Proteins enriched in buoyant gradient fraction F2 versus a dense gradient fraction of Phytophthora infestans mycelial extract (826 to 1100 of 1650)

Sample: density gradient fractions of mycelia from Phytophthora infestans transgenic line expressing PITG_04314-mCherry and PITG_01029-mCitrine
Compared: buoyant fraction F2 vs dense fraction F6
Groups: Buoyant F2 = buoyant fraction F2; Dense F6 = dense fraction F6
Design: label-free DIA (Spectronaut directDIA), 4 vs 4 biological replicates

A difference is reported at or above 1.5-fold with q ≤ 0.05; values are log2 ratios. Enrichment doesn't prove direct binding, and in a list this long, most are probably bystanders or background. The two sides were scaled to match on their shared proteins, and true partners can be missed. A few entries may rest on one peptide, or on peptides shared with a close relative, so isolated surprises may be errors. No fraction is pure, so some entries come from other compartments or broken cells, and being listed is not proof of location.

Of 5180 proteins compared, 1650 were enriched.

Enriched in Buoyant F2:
Gene	Protein id	Name	Log2 ratio	Replicates agreeing	q
PITG_09484	transcript=PITG_09484-t26_1	deoxyhypusine hydroxylase, putative	+2.8	4/4	0.03
PITG_17076	transcript=PITG_17076-t26_1	conserved hypothetical protein	+2.8	4/4	0.004
PITG_05360	transcript=PITG_05360-t26_1	conserved hypothetical protein	+2.8	4/4	0.0005
PITG_18725	transcript=PITG_18725-t26_1	conserved hypothetical protein	+2.8	4/4	0.02
PITG_20775	transcript=PITG_20775-t26_1	adenylate kinase, putative	+2.8	4/4	0.0001
PITG_14371	transcript=PITG_14371-t26_1	secreted RxLR effector peptide protein, avr3a	+2.8	4/4	0.008
PITG_08993	transcript=PITG_08993-t26_1	conserved hypothetical protein	+2.8	4/4	0.001
PITG_22719	transcript=PITG_22719-t26_1	phosphatidylinositol kinase (PIK-G2)	+2.8	4/4	0.003
PITG_03703	transcript=PITG_03703-t26_1	conserved hypothetical protein	+2.8	4/4	0.0005
PITG_03058	transcript=PITG_03058-t26_1	cytochrome P450, putative	+2.8	4/4	0.007
PITG_16366	transcript=PITG_16366-t26_1	conserved hypothetical protein	+2.8	4/4	0.007
PITG_03911	transcript=PITG_03911-t26_1	thioredoxin-like protein	+2.8	4/4	0.004
PITG_12121	transcript=PITG_12121-t26_1	uridine kinase	+2.8	4/4	0.002
PITG_08609	transcript=PITG_08609-t26_1	endomembrane protein 70-like protein, putative	+2.8	4/4	0.001
PITG_02198	transcript=PITG_02198-t26_1	homoserine kinase, putative	+2.8	4/4	0.0002
PITG_06741	transcript=PITG_06741-t26_1	conserved hypothetical protein	+2.8	4/4	0.0002
PITG_12057	transcript=PITG_12057-t26_1	RXLR effector family protein, putative	+2.8	4/4	0.005
PITG_02842	transcript=PITG_02842-t26_1	CDP-alcohol phosphatidyltransferase, putative	+2.8	4/4	0.03
PITG_02491	transcript=PITG_02491-t26_1	conserved hypothetical protein	+2.8	4/4	0.008
PITG_04726	transcript=PITG_04726-t26_1	mitochondrial-processing peptidase subunit alpha, putative	+2.8	4/4	0.0001
PITG_04288	transcript=PITG_04288-t26_1	conserved hypothetical protein	+2.8	3/3	0.008
PITG_14175	transcript=PITG_14175-t26_1	conserved hypothetical protein	+2.8	4/4	8e-05
PITG_16499	transcript=PITG_16499-t26_1	cytochrome P450, putative	+2.8	4/4	0.003
PITG_16294	transcript=PITG_16294-t26_1	secreted RxLR effector peptide protein, putative	+2.8	4/4	0.05
PITG_02920	transcript=PITG_02920-t26_1	conserved hypothetical protein	+2.8	4/4	0.0004
PITG_16043	transcript=PITG_16043-t26_1	conserved hypothetical protein	+2.8	4/4	0.005
PITG_07707	transcript=PITG_07707-t26_1	conserved hypothetical protein	+2.8	4/4	0.01
PITG_09304	transcript=PITG_09304-t26_1	conserved hypothetical protein	+2.8	4/4	0.0006
PITG_00437	transcript=PITG_00437-t26_1	conserved hypothetical protein	+2.8	4/4	0.0003
PITG_00744	transcript=PITG_00744-t26_1	conserved hypothetical protein	+2.8	4/4	0.007
PITG_08461	transcript=PITG_08461-t26_1	conserved hypothetical protein	+2.8	4/4	0.005
PITG_18168	transcript=PITG_18168-t26_1	conserved hypothetical protein	+2.8	4/4	0.0003
PITG_09015	transcript=PITG_09015-t26_1	NADH ubiquinone oxidoreductase, putative	+2.8	4/4	0.003
PITG_13434	transcript=PITG_13434-t26_1	sel-1 family protein	+2.8	4/4	0.005
PITG_06788	transcript=PITG_06788-t26_1	exoglucanase 1 precursor	+2.8	4/4	0.0007
PITG_11895	transcript=PITG_11895-t26_1	conserved hypothetical protein	+2.8	4/4	0.002
PITG_12995	transcript=PITG_12995-t26_1	conserved hypothetical protein	+2.8	3/3	0.04
PITG_06852	transcript=PITG_06852-t26_1	ATP-binding Cassette (ABC) Superfamily	+2.7	4/4	0.001
PITG_03436	transcript=PITG_03436-t26_1	conserved hypothetical protein	+2.7	4/4	0.002
PITG_17244	transcript=PITG_17244-t26_1	zinc finger CDGSH domain-containing protein 1	+2.7	4/4	0.008
PITG_06255	transcript=PITG_06255-t26_1	conserved hypothetical protein	+2.7	4/4	0.0005
PITG_12663	transcript=PITG_12663-t26_1	conserved hypothetical protein	+2.7	4/4	0.002
PITG_04067	transcript=PITG_04067-t26_1	conserved hypothetical protein	+2.7	4/4	0.003
PITG_13256	transcript=PITG_13256-t26_1	conserved hypothetical protein	+2.7	4/4	0.004
PITG_18129	transcript=PITG_18129-t26_1	cyclin-Y-like protein	+2.7	4/4	0.02
PITG_10382	transcript=PITG_10382-t26_1	conserved hypothetical protein	+2.7	4/4	0.004
PITG_14110	transcript=PITG_14110-t26_1	endoplasmic reticulum-Golgi intermediate compartment protein, putative	+2.7	4/4	0.0004
PITG_06719	transcript=PITG_06719-t26_1	glycerol-3-phosphate dehydrogenase, mitochondrial precursor	+2.7	4/4	4e-05
PITG_02798	transcript=PITG_02798-t26_1	conserved hypothetical protein	+2.7	4/4	0.005
PITG_01855	transcript=PITG_01855-t26_1	mannosyl-oligosaccharide alpha-1,2-mannosidase, putative	+2.7	4/4	0.002
PITG_13768	transcript=PITG_13768-t26_1	acyl-CoA-binding domain-containing protein, putative	+2.7	4/4	0.0006
PITG_08487	transcript=PITG_08487-t26_1	conserved hypothetical protein	+2.7	4/4	0.02
PITG_11474	transcript=PITG_11474-t26_1	conserved hypothetical protein	+2.7	4/4	0.0002
PITG_07068	transcript=PITG_07068-t26_1	conserved hypothetical protein	+2.7	4/4	0.004
PITG_12996	transcript=PITG_12996-t26_1	conserved hypothetical protein	+2.7	4/4	0.009
PITG_03711	transcript=PITG_03711-t26_1	serine/threonine-protein phosphatase 2A regulatory subunit B', putative	+2.7	4/4	0.01
PITG_07029	transcript=PITG_07029-t26_1	palmitoyl-protein thioesterase 1, putative	+2.7	4/4	0.007
PITG_15526	transcript=PITG_15526-t26_1	ATP synthase subunit O, putative	+2.7	4/4	0.0003
PITG_10324	transcript=PITG_10324-t26_1	atlastin-like protein	+2.7	4/4	0.0001
PITG_11782	transcript=PITG_11782-t26_1	calcium-binding protein, putative	+2.7	4/4	0.005
PITG_02177	transcript=PITG_02177-t26_1	metalloprotease family M48X, putative	+2.7	4/4	0.01
PITG_14768	transcript=PITG_14768-t26_1	conserved hypothetical protein	+2.7	4/4	0.01
PITG_00565	transcript=PITG_00565-t26_1	conserved hypothetical protein	+2.7	4/4	0.0009
PITG_07276	transcript=PITG_07276-t26_1	exopolysaccharide phosphotransferase, putative	+2.7	4/4	0.005
PITG_12834	transcript=PITG_12834-t26_1	conserved hypothetical protein	+2.7	4/4	0.02
PITG_14712	transcript=PITG_14712-t26_1	cell division protease ftsH	+2.7	4/4	0.0002
PITG_13289	transcript=PITG_13289-t26_1	thioredoxin-like protein	+2.7	4/4	0.01
PITG_07833	transcript=PITG_07833-t26_1	hypothetical protein	+2.7	4/4	0.004
PITG_02285	transcript=PITG_02285-t26_1	conserved hypothetical protein	+2.7	4/4	0.006
PITG_03094	transcript=PITG_03094-t26_1	conserved hypothetical protein	+2.7	4/4	0.002
PITG_10813	transcript=PITG_10813-t26_1	endoplasmic reticulum metallopeptidase, putative	+2.7	4/4	0.003
PITG_11563	transcript=PITG_11563-t26_1	conserved hypothetical protein	+2.7	4/4	0.003
PITG_00314	transcript=PITG_00314-t26_1	conserved hypothetical protein	+2.7	4/4	0.0002
PITG_02348	transcript=PITG_02348-t26_1	conserved hypothetical protein	+2.7	4/4	0.02
PITG_02555	transcript=PITG_02555-t26_1	conserved hypothetical protein	+2.7	4/4	0.0003
PITG_11271	transcript=PITG_11271-t26_1	conserved hypothetical protein	+2.7	4/4	0.004
PITG_02683	transcript=PITG_02683-t26_1	calcineurin-like phosphoesterase, putative	+2.7	4/4	0.005
PITG_14808	transcript=PITG_14808-t26_1	ferrochelatase, mitochondrial precursor	+2.7	4/4	0.006
PITG_11703	transcript=PITG_11703-t26_1	lectin, putative	+2.7	4/4	0.0003
PITG_00375	transcript=PITG_00375-t26_1	haustorium-specific membrane protein, putative	+2.7	4/4	0.006
PITG_03020	transcript=PITG_03020-t26_1	cysteine protease family C01A, putative	+2.7	4/4	0.0002
PITG_02521	transcript=PITG_02521-t26_1	conserved hypothetical protein	+2.7	4/4	0.008
PITG_02208	transcript=PITG_02208-t26_1	conserved hypothetical protein	+2.7	4/4	0.004
PITG_17349	transcript=PITG_17349-t26_1	conserved hypothetical protein	+2.7	4/4	0.001
PITG_06510	transcript=PITG_06510-t26_1	conserved hypothetical protein	+2.7	4/4	0.0004
PITG_16528	transcript=PITG_16528-t26_1	hsp70-like protein	+2.7	4/4	0.002
PITG_16963	transcript=PITG_16963-t26_1	transglutaminase elicitor M81C	+2.7	4/4	0.02
PITG_03853	transcript=PITG_03853-t26_1	conserved hypothetical protein	+2.7	4/4	0.01
PITG_03850	transcript=PITG_03850-t26_1	conserved hypothetical protein	+2.7	4/4	0.0002
PITG_17383	transcript=PITG_17383-t26_1	hsp70-like protein	+2.7	4/4	0.006
PITG_08599	transcript=PITG_08599-t26_1	thimet oligopeptidase	+2.6	4/4	6e-05
PITG_12677	transcript=PITG_12677-t26_1	conserved hypothetical protein	+2.6	4/4	0.003
PITG_00986	transcript=PITG_00986-t26_1	peroxiredoxin-4	+2.6	4/4	0.0002
PITG_14981	transcript=PITG_14981-t26_1	conserved hypothetical protein	+2.6	4/4	0.01
PITG_08184	transcript=PITG_08184-t26_1	phosphatidylinositide phosphatase SAC1-like protein	+2.6	4/4	0.0008
PITG_01058	transcript=PITG_01058-t26_1	conserved hypothetical protein	+2.6	4/4	0.002
PITG_19730	transcript=PITG_19730-t26_1	2-acylglycerol O-acyltransferase, putative	+2.6	4/4	0.002
PITG_10649	transcript=PITG_10649-t26_1	conserved hypothetical protein	+2.6	4/4	0.003
PITG_08132	transcript=PITG_08132-t26_1	conserved hypothetical protein	+2.6	4/4	0.004
PITG_09434	transcript=PITG_09434-t26_1	conserved hypothetical protein	+2.6	4/4	0.004
PITG_02623	transcript=PITG_02623-t26_1	aspartyl protease family A01B, putative	+2.6	4/4	0.004
PITG_08851	transcript=PITG_08851-t26_1	FKBP-type peptidyl-prolyl cis-trans isomerase, putative	+2.6	4/4	0.0005
PITG_02034	transcript=PITG_02034-t26_1	zinc transporter, putative	+2.6	4/4	0.03
PITG_08044	transcript=PITG_08044-t26_1	conserved hypothetical protein	+2.6	4/4	0.0007
PITG_00380	transcript=PITG_00380-t26_1	sphingosine-1-phosphate lyase, putative	+2.6	4/4	0.001
PITG_04610	transcript=PITG_04610-t26_1	dolichyl-diphosphooligosaccharide-protein glycosyltransferase subunit, putative	+2.6	4/4	0.006
PITG_18076	transcript=PITG_18076-t26_1	phosphoglycerate mutase family	+2.6	4/4	0.0005
PITG_06554	transcript=PITG_06554-t26_1	cytochrome P450, putative	+2.6	4/4	0.002
PITG_06003	transcript=PITG_06003-t26_1	conserved hypothetical protein	+2.6	4/4	0.001
PITG_02416	transcript=PITG_02416-t26_1	conserved hypothetical protein	+2.6	4/4	0.02
PITG_20901	transcript=PITG_20901-t26_1	voltage-dependent anion-selective channel protein, putative	+2.6	4/4	0.002
PITG_12836	transcript=PITG_12836-t26_1	UDP-N-acetylglucosamine transferase subunit ALG14	+2.6	4/4	0.004
PITG_00335	transcript=PITG_00335-t26_1	conserved hypothetical protein	+2.6	4/4	0.02
PITG_16926	transcript=PITG_16926-t26_1	conserved hypothetical protein	+2.6	4/4	0.03
PITG_01131	transcript=PITG_01131-t26_1	conserved hypothetical protein	+2.6	4/4	0.02
PITG_15866	transcript=PITG_15866-t26_1	conserved hypothetical protein	+2.6	4/4	0.009
PITG_17035	transcript=PITG_17035-t26_1	conserved hypothetical protein	+2.6	4/4	0.001
PITG_17263	transcript=PITG_17263-t26_1	regulator of microtubule dynamics protein, putative	+2.6	4/4	0.002
PITG_12343	transcript=PITG_12343-t26_1	conserved hypothetical protein	+2.6	4/4	0.0001
PITG_14810	transcript=PITG_14810-t26_1	conserved hypothetical protein	+2.6	4/4	0.01
PITG_00299	transcript=PITG_00299-t26_1	alpha-1,3-mannosyltransferase, putative	+2.6	4/4	0.002
PITG_07645	transcript=PITG_07645-t26_1	UDP-galactose translocator, putative	+2.6	4/4	0.006
PITG_03263	transcript=PITG_03263-t26_1	conserved hypothetical protein	+2.6	4/4	0.002
PITG_14833	transcript=PITG_14833-t26_1	conserved hypothetical protein	+2.6	4/4	0.02
PITG_06430	transcript=PITG_06430-t26_1	conserved hypothetical protein	+2.6	4/4	0.0003
PITG_05617	transcript=PITG_05617-t26_1	UDP-glucose 4-epimerase, putative	+2.6	4/4	0.006
PITG_12692	transcript=PITG_12692-t26_1	conserved hypothetical protein	+2.6	4/4	0.02
PITG_03478	transcript=PITG_03478-t26_1	conserved hypothetical protein	+2.6	4/4	0.002
PITG_03371	transcript=PITG_03371-t26_1	acyltransferase, putative	+2.6	4/4	0.01
PITG_11205	transcript=PITG_11205-t26_1	Rab2 family GTPase, putative	+2.6	4/4	0.0005
PITG_09666	transcript=PITG_09666-t26_1	conserved hypothetical protein	+2.6	4/4	0.002
PITG_02783	transcript=PITG_02783-t26_1	multiple inositol polyphosphate phosphatase 1, putative	+2.6	4/4	0.003
PITG_11677	transcript=PITG_11677-t26_1	diacylglycerol acyltransferase, putative	+2.6	4/4	0.003
PITG_01715	transcript=PITG_01715-t26_1	conserved hypothetical protein	+2.6	4/4	0.008
PITG_08544	transcript=PITG_08544-t26_1	Solute:Sodium Symporter (SSS) Family	+2.6	3/3	0.02
PITG_07285	transcript=PITG_07285-t26_1	conserved hypothetical protein	+2.5	4/4	0.0006
PITG_12912	transcript=PITG_12912-t26_1	phosphatidylinositol transfer protein beta isoform	+2.5	4/4	0.003
PITG_17105	transcript=PITG_17105-t26_1	conserved hypothetical protein	+2.5	4/4	0.005
PITG_06679	transcript=PITG_06679-t26_1	casein kinase II subunit beta	+2.5	3/3	0.01
PITG_12517	transcript=PITG_12517-t26_1	CAAX prenyl protease 1	+2.5	4/4	0.0005
PITG_07080	transcript=PITG_07080-t26_1	conserved hypothetical protein	+2.5	4/4	0.002
PITG_11171	transcript=PITG_11171-t26_1	conserved hypothetical protein	+2.5	4/4	0.0007
PITG_19160	transcript=PITG_19160-t26_1	conserved hypothetical protein	+2.5	4/4	0.04
PITG_09307	transcript=PITG_09307-t26_1	conserved hypothetical protein	+2.5	4/4	0.008
PITG_07247	transcript=PITG_07247-t26_1	conserved hypothetical protein	+2.5	4/4	0.001
PITG_18458	transcript=PITG_18458-t26_1	conserved hypothetical protein	+2.5	4/4	0.003
PITG_07699	transcript=PITG_07699-t26_1	cytochrome P450, putative	+2.5	4/4	0.03
PITG_07860	transcript=PITG_07860-t26_1	NADH ubiquinone oxidoreductase subunit, putative	+2.5	4/4	0.0002
PITG_10007	transcript=PITG_10007-t26_1	diaminopimelate decarboxylase, putative	+2.5	4/4	0.006
PITG_10026	transcript=PITG_10026-t26_1	phosphatidate cytidylyltransferase, putative	+2.5	4/4	0.01
PITG_13178	transcript=PITG_13178-t26_1	elongation of very long chain fatty acids protein, putative	+2.5	4/4	0.0006
PITG_16740	transcript=PITG_16740-t26_1	conserved hypothetical protein	+2.5	4/4	0.002
PITG_02684	transcript=PITG_02684-t26_1	peptidyl-tRNA hydrolase, putative	+2.5	4/4	0.0005
PITG_10028	transcript=PITG_10028-t26_1	serine palmitoyltransferase, putative	+2.5	4/4	0.002
PITG_13683	transcript=PITG_13683-t26_1	NADH dehydrogenase flavoprotein 2, mitochondrial precursor	+2.5	4/4	0.0005
PITG_00127	transcript=PITG_00127-t26_1	estradiol 17-beta-dehydrogenase, putative	+2.5	4/4	0.0008
PITG_17479	transcript=PITG_17479-t26_1	conserved hypothetical protein	+2.5	4/4	0.01
PITG_11152	transcript=PITG_11152-t26_1	conserved hypothetical protein	+2.5	4/4	0.002
PITG_02813	transcript=PITG_02813-t26_1	conserved hypothetical protein	+2.5	4/4	0.007
PITG_04707	transcript=PITG_04707-t26_1	conserved hypothetical protein	+2.5	3/3	0.007
PITG_14592	transcript=PITG_14592-t26_1	hypothetical protein	+2.5	4/4	0.01
PITG_13128	transcript=PITG_13128-t26_1	7-dehydrocholesterol reductase	+2.5	4/4	0.0008
PITG_19537	transcript=PITG_19537-t26_1	calnexin, putative	+2.5	4/4	0.0009
PITG_14863	transcript=PITG_14863-t26_1	NADH-ubiquinone oxidoreductase, putative	+2.5	4/4	0.001
PITG_12578	transcript=PITG_12578-t26_1	acyl-CoA desaturase 1	+2.5	4/4	0.02
PITG_03757	transcript=PITG_03757-t26_1		+2.5	4/4	0.003
PITG_09440	transcript=PITG_09440-t26_1	conserved hypothetical protein	+2.5	4/4	0.001
PITG_00309	transcript=PITG_00309-t26_1	conserved hypothetical protein	+2.5	2/2	0.02
PITG_06766	transcript=PITG_06766-t26_1	conserved hypothetical protein	+2.5	4/4	0.003
PITG_10707	transcript=PITG_10707-t26_1	PpiC-type peptidyl-prolyl cis-trans isomerase, putative	+2.5	4/4	0.0002
PITG_05185	transcript=PITG_05185-t26_1	conserved hypothetical protein	+2.5	4/4	0.001
PITG_04524	transcript=PITG_04524-t26_1	conserved hypothetical protein	+2.5	4/4	0.005
PITG_15519	transcript=PITG_15519-t26_1	conserved hypothetical protein	+2.5	4/4	0.01
PITG_17683	transcript=PITG_17683-t26_1	conserved hypothetical protein	+2.5	4/4	0.01
PITG_15688	transcript=PITG_15688-t26_1	conserved hypothetical protein	+2.5	4/4	0.03
PITG_11450	transcript=PITG_11450-t26_1	conserved hypothetical protein	+2.5	4/4	0.006
PITG_02729	transcript=PITG_02729-t26_1	chromodomain protein, putative	+2.5	4/4	0.05
PITG_13226	transcript=PITG_13226-t26_1	conserved hypothetical protein	+2.5	4/4	0.005
PITG_14966	transcript=PITG_14966-t26_1	CDP-diacylglycerol-glycerol-3-phosphate 3-phosphatidyltransferase, putative	+2.5	4/4	0.003
PITG_08565	transcript=PITG_08565-t26_1	conserved hypothetical protein	+2.5	4/4	0.0002
PITG_09482	transcript=PITG_09482-t26_1	conserved hypothetical protein	+2.5	4/4	0.0001
PITG_06381	transcript=PITG_06381-t26_1	hypothetical protein	+2.5	4/4	0.0004
PITG_17663	transcript=PITG_17663-t26_1	conserved hypothetical protein	+2.5	4/4	0.007
PITG_05604	transcript=PITG_05604-t26_1	conserved hypothetical protein	+2.5	4/4	0.002
PITG_02058	transcript=PITG_02058-t26_1	conserved hypothetical protein	+2.5	4/4	0.007
PITG_02545	transcript=PITG_02545-t26_1	pectinesterase, putative	+2.5	4/4	0.002
PITG_12833	transcript=PITG_12833-t26_1	conserved hypothetical protein	+2.5	4/4	0.0002
PITG_04937	transcript=PITG_04937-t26_1	conserved hypothetical protein	+2.5	4/4	0.01
PITG_09387	transcript=PITG_09387-t26_1	aspartyl protease family A01A, putative	+2.4	4/4	0.0005
PITG_11971	transcript=PITG_11971-t26_1	conserved hypothetical protein	+2.4	4/4	0.02
PITG_05303	transcript=PITG_05303-t26_1	conserved hypothetical protein	+2.4	4/4	0.0003
PITG_17239	transcript=PITG_17239-t26_1	calcineurin-like phosphoesterase, putative	+2.4	4/4	0.001
PITG_01966	transcript=PITG_01966-t26_1	conserved hypothetical protein	+2.4	4/4	0.003
PITG_13686	transcript=PITG_13686-t26_1	Sulfate Permease (SulP) Family	+2.4	4/4	0.005
PITG_09723	transcript=PITG_09723-t26_1	conserved hypothetical protein	+2.4	4/4	0.004
PITG_13728	transcript=PITG_13728-t26_1	NADH dehydrogenase	+2.4	4/4	0.0003
PITG_16687	transcript=PITG_16687-t26_1	conserved hypothetical protein	+2.4	4/4	0.01
PITG_03252	transcript=PITG_03252-t26_1	alpha-soluble NSF attachment protein, putative	+2.4	4/4	8e-05
PITG_11525	transcript=PITG_11525-t26_1	serine protease family S10, putative	+2.4	4/4	0.03
PITG_17023	transcript=PITG_17023-t26_1	phosphoglycerate/bisphosphoglycerate mutase	+2.4	4/4	0.01
PITG_14939	transcript=PITG_14939-t26_1	glucosidase, putative	+2.4	4/4	0.004
PITG_00054	transcript=PITG_00054-t26_1	Mitochondrial Protein Translocase (MPT) Family	+2.4	4/4	0.02
PITG_17136	transcript=PITG_17136-t26_1	Rab8 family GTPase, putative	+2.4	4/4	0.01
PITG_00841	transcript=PITG_00841-t26_1	conserved hypothetical protein	+2.4	4/4	0.001
PITG_11573	transcript=PITG_11573-t26_1	serine protease family S33, putative	+2.4	3/3	0.01
PITG_13275	transcript=PITG_13275-t26_1	conserved hypothetical protein	+2.4	4/4	0.006
PITG_23204	transcript=PITG_23204-t26_1	ubiquitin-activating enzyme (E1), putative	+2.4	4/4	0.002
PITG_06853	transcript=PITG_06853-t26_1	conserved hypothetical protein	+2.4	4/4	0.01
PITG_14612	transcript=PITG_14612-t26_1	NADH dehydrogenase iron-sulfur protein 8, mitochondrial precursor	+2.4	4/4	0.003
PITG_01604	transcript=PITG_01604-t26_1	serine palmitoyltransferase, putative	+2.4	4/4	0.001
PITG_18317	transcript=PITG_18317-t26_1	phospholipid hydroperoxide glutathione peroxidase, putative	+2.4	4/4	0.0009
PITG_04824	transcript=PITG_04824-t26_1	conserved hypothetical protein	+2.4	4/4	0.0009
PITG_16021	transcript=PITG_16021-t26_1	conserved hypothetical protein	+2.4	4/4	0.0001
PITG_02079	transcript=PITG_02079-t26_1	conserved hypothetical protein	+2.4	4/4	0.01
PITG_08131	transcript=PITG_08131-t26_1	oxidoreductase htatip2-like protein	+2.4	4/4	0.0005
PITG_05609	transcript=PITG_05609-t26_1	conserved hypothetical protein	+2.4	4/4	0.002
PITG_17133	transcript=PITG_17133-t26_1	6,7-dimethyl-8-ribityllumazine synthase	+2.4	4/4	0.0001
PITG_07210	transcript=PITG_07210-t26_1	protein kinase	+2.4	4/4	0.003
PITG_16245	transcript=PITG_16245-t26_1	RXLR effector family protein, putative	+2.4	3/3	0.01
PITG_00564	transcript=PITG_00564-t26_1	conserved hypothetical protein	+2.4	4/4	0.004
PITG_03873	transcript=PITG_03873-t26_1	rab GDP dissociation inhibitor alpha	+2.4	4/4	8e-05
PITG_07411	transcript=PITG_07411-t26_1	conserved hypothetical protein	+2.4	4/4	0.0009
PITG_00556	transcript=PITG_00556-t26_1	conserved hypothetical protein	+2.4	4/4	0.006
PITG_11999	transcript=PITG_11999-t26_1	conserved hypothetical protein	+2.4	4/4	0.02
PITG_14724	transcript=PITG_14724-t26_1	hypothetical protein	+2.4	3/3	0.03
PITG_17490	transcript=PITG_17490-t26_1	Mitochondrial Carrier (MC) Family	+2.4	4/4	0.006
PITG_04010	transcript=PITG_04010-t26_1	APS kinase/ATP sulfurlyase/pyrophosphatase fusion protein	+2.4	4/4	0.002
PITG_08715	transcript=PITG_08715-t26_1	conserved hypothetical protein	+2.4	4/4	0.02
PITG_00457	transcript=PITG_00457-t26_1	conserved hypothetical protein	+2.4	4/4	0.005
PITG_01960	transcript=PITG_01960-t26_1	conserved hypothetical protein	+2.4	4/4	0.0006
PITG_07851	transcript=PITG_07851-t26_1	protein kinase	+2.4	4/4	0.02
PITG_09711	transcript=PITG_09711-t26_1	hypothetical protein	+2.4	4/4	0.03
PITG_10212	transcript=PITG_10212-t26_1	ADP-ribosylation factor family	+2.4	4/4	0.01
PITG_11789	transcript=PITG_11789-t26_1	conserved hypothetical protein	+2.4	4/4	7e-05
PITG_10195	transcript=PITG_10195-t26_1	acyl-CoA desaturase	+2.4	4/4	0.006
PITG_03887	transcript=PITG_03887-t26_1	conserved hypothetical protein	+2.4	4/4	0.02
PITG_14013	transcript=PITG_14013-t26_1	cytochrome P450, putative	+2.4	4/4	0.006
PITG_01849	transcript=PITG_01849-t26_1	dual specificity phosphatase, putative	+2.4	4/4	0.01
PITG_02673	transcript=PITG_02673-t26_1	conserved hypothetical protein	+2.4	4/4	0.001
PITG_04333	transcript=PITG_04333-t26_1	3-oxo-5-alpha-steroid 4-dehydrogenase, putative	+2.4	4/4	0.003
PITG_10005	transcript=PITG_10005-t26_1	conserved hypothetical protein	+2.4	4/4	0.001
PITG_19213	transcript=PITG_19213-t26_1	mitogen-activated protein kinase, putative	+2.4	4/4	0.002
PITG_13225	transcript=PITG_13225-t26_1	conserved hypothetical protein	+2.3	4/4	0.02
PITG_03577	transcript=PITG_03577-t26_1	vacuolar protein sorting-associated protein VTA1	+2.3	4/4	0.004
PITG_17262	transcript=PITG_17262-t26_1	ethanolamine-phosphate cytidylyltransferase, putative	+2.3	4/4	0.0008
PITG_14917	transcript=PITG_14917-t26_1	thioredoxin-like protein	+2.3	4/4	0.001
PITG_14723	transcript=PITG_14723-t26_1	conserved hypothetical protein	+2.3	4/4	0.03
PITG_13833	transcript=PITG_13833-t26_1	conserved hypothetical protein	+2.3	4/4	0.006
PITG_08469	transcript=PITG_08469-t26_1	conserved hypothetical protein	+2.3	4/4	0.008
PITG_01049	transcript=PITG_01049-t26_1	conserved hypothetical protein	+2.3	4/4	0.03
PITG_14884	transcript=PITG_14884-t26_1	secreted RxLR effector peptide protein, putative	+2.3	4/4	0.01
PITG_10951	transcript=PITG_10951-t26_1	succinate dehydrogenase iron-sulfur protein, mitochondrial precursor	+2.3	4/4	0.0001
PITG_21458	transcript=PITG_21458-t26_1	conserved hypothetical protein	+2.3	4/4	0.02
PITG_08552	transcript=PITG_08552-t26_1	conserved hypothetical protein	+2.3	4/4	0.0007
PITG_09512	transcript=PITG_09512-t26_1	prohibitin-2	+2.3	4/4	0.004
PITG_14565	transcript=PITG_14565-t26_1	conserved hypothetical protein	+2.3	4/4	0.02
PITG_12141	transcript=PITG_12141-t26_1	H - or Na -translocating F-type, V-type and A-type ATPase (F-ATPase) Superfamily	+2.3	4/4	0.0001
PITG_10711	transcript=PITG_10711-t26_1	PpiC-type peptidyl-prolyl cis-trans isomerase, putative	+2.3	4/4	0.0008
PITG_00062	transcript=PITG_00062-t26_1	Mitochondrial Protein Translocase (MPT) Family	+2.3	4/4	0.001
PITG_02075	transcript=PITG_02075-t26_1	1-acyl-sn-glycerol-3-phosphate acyltransferase, putative	+2.3	4/4	0.006
PITG_17716	transcript=PITG_17716-t26_1	voltage-dependent anion-selective channel protein, putative	+2.3	4/4	0.0007
PITG_12837	transcript=PITG_12837-t26_1	N-carbamoylputrescine amidase	+2.3	4/4	0.01
PITG_14381	transcript=PITG_14381-t26_1	conserved hypothetical protein	+2.3	4/4	0.007
PITG_11676	transcript=PITG_11676-t26_1	conserved hypothetical protein	+2.3	4/4	0.02
PITG_08793	transcript=PITG_08793-t26_1	conserved hypothetical protein	+2.3	4/4	0.02
PITG_14817	transcript=PITG_14817-t26_1	conserved hypothetical protein	+2.3	4/4	0.007
PITG_07868	transcript=PITG_07868-t26_1	conserved hypothetical protein	+2.3	4/4	0.006
PITG_00069	transcript=PITG_00069-t26_1	conserved hypothetical protein	+2.3	4/4	0.006
PITG_06324	transcript=PITG_06324-t26_1	hypothetical protein	+2.3	4/4	0.0002
PITG_03002	transcript=PITG_03002-t26_1	patatin-like phospholipase, putative	+2.3	4/4	0.05
PITG_12827	transcript=PITG_12827-t26_1	sporulation induced hypothetical protein	+2.3	4/4	0.007
PITG_01043	transcript=PITG_01043-t26_1	3-phosphoinositide-dependent protein kinase, putative	+2.3	4/4	6e-05
PITG_15884	transcript=PITG_15884-t26_1	guanylate-binding protein, putative	+2.3	4/4	0.003
PITG_13722	transcript=PITG_13722-t26_1	conserved hypothetical protein	+2.3	4/4	0.01
PITG_03200	transcript=PITG_03200-t26_1	conserved hypothetical protein	+2.3	4/4	0.0005